# HSP90AB1, Heat shock protein 90 alpha family class B member 1, Chlorocebus sabaeus

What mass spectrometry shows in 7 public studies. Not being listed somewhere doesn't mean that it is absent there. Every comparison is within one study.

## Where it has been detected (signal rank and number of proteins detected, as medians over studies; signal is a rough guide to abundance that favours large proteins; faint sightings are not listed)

* Vero E6 cells (Chlorocebus sabaeus with Severe acute respiratory syndrome coronavirus 2) — no. 5 of 2900 (6 studies, 1 to 42)
* COS-7 cells — no. 18 of 7900 (1 study)
* Vero E6 cells — no. 30 of 5100 (2 studies, 14 to 45)